Title: ATPase family gene 2 protein (AFG2), Saccharomyces cerevisiae [P32794]

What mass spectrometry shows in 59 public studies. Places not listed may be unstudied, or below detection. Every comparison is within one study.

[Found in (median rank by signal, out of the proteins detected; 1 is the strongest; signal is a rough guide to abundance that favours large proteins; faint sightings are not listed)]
cultured cells; #1400 of 3500 (55 studies, middle half 1100 to 1700)
meiotic cells; #1700 of 2600 (1 study)

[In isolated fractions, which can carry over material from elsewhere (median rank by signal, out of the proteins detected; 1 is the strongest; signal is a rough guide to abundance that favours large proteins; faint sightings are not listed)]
cultured cells, ribosomes; #470 of 1900 (1 study)
cultured cells, 78,000 g pellet; #600 of 2800 (1 study)
cultured cells, crude membranes; #760 of 3500 (1 study)
cultured cells, insoluble fraction; #940 of 3200 (2 studies)

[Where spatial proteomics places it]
cytosol; yeast cells

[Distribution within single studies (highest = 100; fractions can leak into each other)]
fractions of cultured cells: crude membranes 100, carbonate-washed membranes 83, whole 71, ER membranes, Rtn1 immunoisolation 51
fractions of cultured cells: 78,000 g pellet 100, cytosol 48, 24,000 g pellet 37, 12,000 g pellet 21, down to 6,000 g pellet 17

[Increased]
soluble fraction of Saccharomyces cerevisiae cultures; 37 °C for 30 min then recovery at 25 °C vs 25 °C: 1.6x (n=3)
Saccharomyces cerevisiae chemostat cultures at dilution rate 0.2 per hour; nitrogen limitation (C/N 50) vs carbon limitation: 1.7x (n=2)
Saccharomyces cerevisiae cells; 2 h recovery vs YPE growth, wild type: 1.7x (n=3)
Saccharomyces cerevisiae cells; strain YSy764 vs wild-type BY4741, both in SC medium: 1.6x (n=3)

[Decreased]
wild-type Saccharomyces cerevisiae cells grown in SCD medium; tunicamycin (4 h) vs untreated, in rpn4 deletion cells: 1.5x (n=4)
BY4741 yeast cells; NatB catalytic subunit (naa20) knockout vs wild type, both in synthetic complete medium at 30 °C: 2.2x (n=4)
whole-cell homogenate of Saccharomyces cerevisiae (strain SSY122) cells grown in SCD medium; 2 ug/ml tunicamycin (3 h) vs untreated: 1.5x (n=3)
Saccharomyces cerevisiae cells; ethanol vs glucose as carbon source, wild type: 1.6x (n=4)

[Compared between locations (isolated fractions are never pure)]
Saccharomyces cerevisiae cells expressing Rtn1 bait grown in SCD complete medium; Rtn1-isolated ER membranes vs whole cell lysate: 1.6x higher (n=3)